Thioesterase superfamily protein (ZMO0160), Zymomonas mobilis

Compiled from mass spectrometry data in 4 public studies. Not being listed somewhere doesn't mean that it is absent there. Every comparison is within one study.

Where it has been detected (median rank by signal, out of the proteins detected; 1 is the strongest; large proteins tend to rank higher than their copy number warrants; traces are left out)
- cultured cells: no. 940 of 1600 (3 studies, 880 to 1000)

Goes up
- cellobiose-adapted growth vs glucose growth — cell pellets of Zymomonas mobilis ZM4 expressing Caulobacter crescentus glycosyl hydrolase GH3 — 1.6× (n=3)
- 6 h vs first sample during ammonium-limited shift to N2 fixation — anaerobic minimal-medium cultures of Zymomonas mobilis ZM4 grown on glucose — 1.6× (n=3)
- 25% hydrolysate vs minimal medium — Zymomonas mobilis ZM4 cultures grown anaerobically — 1.8× (n=3)
- 0.15 M isobutanol vs untreated minimal medium — Zymomonas mobilis ZM4 cultures grown anaerobically — 2.3× (n=4)

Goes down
- 100% hydrolysate vs minimal medium — Zymomonas mobilis ZM4 cultures grown anaerobically — 1.8× (n=3)